F2DBD4 (60S acidic ribosomal protein P0), Hordeum vulgare

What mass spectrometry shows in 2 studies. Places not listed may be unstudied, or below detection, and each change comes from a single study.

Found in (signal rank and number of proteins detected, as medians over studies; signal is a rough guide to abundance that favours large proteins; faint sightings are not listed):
• shoot | #93 of 1800 (1 study)
• root | #98 of 1900 (1 study)
• root tip | #260 of 3900 (1 study)

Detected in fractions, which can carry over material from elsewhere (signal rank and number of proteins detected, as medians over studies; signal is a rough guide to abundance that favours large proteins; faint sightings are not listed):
• root tip, chromosome-depleted fraction | #310 of 4200 (1 study)
• root tip, chromosomes | #460 of 3400 (1 study)